**PE P-16:0_20:1**

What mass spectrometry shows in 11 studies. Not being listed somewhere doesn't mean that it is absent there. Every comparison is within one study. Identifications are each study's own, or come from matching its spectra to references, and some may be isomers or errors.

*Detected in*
- superior frontal grey matter (Homo sapiens) — 1 study
- superior frontal white matter (Homo sapiens) — 1 study
- superior parietal grey matter (Homo sapiens) — 1 study
- superior parietal white matter (Homo sapiens) — 1 study
- U2OS cells (Homo sapiens) — 1 study
- MCF-7 cells (Homo sapiens) — 1 study
- T-47D cells (Homo sapiens) — 1 study
- A549 cells (Homo sapiens) — 1 study
- MIA PaCa-2 cells (Homo sapiens) — 1 study
- testis (Mus musculus) — 1 study
- bone marrow-derived macrophages (Mus musculus) — 1 study
- liver (Mus musculus) — 1 study
- embryonic fibroblasts (Mus musculus) — 1 study
- spleen (Myotis lucifugus) — 1 study
- spleen (Myotis lucifugus with Pseudogymnoascus destructans) — 1 study
- white adipose tissue (Myotis lucifugus) — 1 study

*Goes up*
- bone marrow-derived macrophages from male C57BL/6J mice; TLR2 ligand (48 h) vs untreated: 2.2-fold (n=4)
- bone marrow-derived macrophages from male C57BL/6J mice; TLR7 ligand (48 h) vs untreated: 3-fold (n=4)
- bone marrow-derived macrophages from male C57BL/6J mice; TLR9 ligand (48 h) vs untreated: 3.1-fold (n=4)
- bone marrow-derived macrophages differentiated in culture from C57BL/6J mice; TLR2 ligand (48 h) vs untreated: 2.6-fold (n=4)
- bone marrow-derived macrophages differentiated in culture from C57BL/6J mice; TLR7 ligand (48 h) vs untreated: 2.8-fold (n=4)
- bone marrow-derived macrophages differentiated in culture from C57BL/6J mice; TLR9 ligand (48 h) vs untreated: 2.5-fold (n=4)
- bone marrow-derived macrophages from C57BL/6J mice; TLR2 ligand (48 h) vs untreated, wild type: 1.9-fold (n=4)
- bone marrow-derived macrophages from C57BL/6J mice; TLR2 ligand (48 h) vs untreated, TRIF knockout: 1.8-fold (n=4)
- bone marrow-derived macrophages from C57BL/6J mice; TLR3 ligand (48 h) vs untreated, TRIF knockout: 2.1-fold (n=4)
- bone marrow-derived macrophages from C57BL/6J mice; TLR4 ligand (48 h) vs untreated, TRIF knockout: 2-fold (n=3)
- bone marrow-derived macrophages from C57BL/6J mice; TLR2 ligand (48 h) vs untreated: 1.8-fold (n=4)
- bone marrow-derived macrophages from C57BL/6J mice; TLR7 ligand (48 h) vs untreated: 2-fold (n=4)
- bone marrow-derived macrophages from C57BL/6J mice; TLR9 ligand (48 h) vs untreated: 1.9-fold (n=4)
- bone marrow-derived macrophages from C57BL/6J mice; TLR4 ligand (48 h) vs untreated, in MyD88 knockout: 1.6-fold (n=4)
- bone marrow-derived macrophages from C57BL/6J mice, wild-type; TLR4 ligand vs untreated: 2-fold (n=4)
- bone marrow-derived macrophages from C57BL/6J mice, IFNAR knockout; TLR4 ligand vs untreated, in IFNAR knockout cells: 1.8-fold (n=4)
- human MCF-7 breast cancer cells; palbociclib (200 nM, 7 days) vs DMSO: 1.9-fold (n=4)
- human MCF-7 breast cancer cells; giredestrant plus palbociclib (7 days) vs DMSO: 2.6-fold (n=4)
- testis of 8-10 week old male C57BL/6J mice; Fads2 knockout vs wild type: 2.3-fold (n=3)

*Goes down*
- bone marrow-derived macrophages from male C57BL/6J mice; acetylated LDL preload vs untreated: 1.8-fold (n=4)
- bone marrow-derived macrophages differentiated in culture from C57BL/6J mice; TLR3 ligand (48 h) vs untreated: 1.6-fold (n=4)
- human T-47D breast cancer cells; giredestrant (1 nM, 7 days) vs DMSO: 1.9-fold (n=4)
- human T-47D breast cancer cells; giredestrant plus palbociclib (7 days) vs DMSO: 2.1-fold (n=4)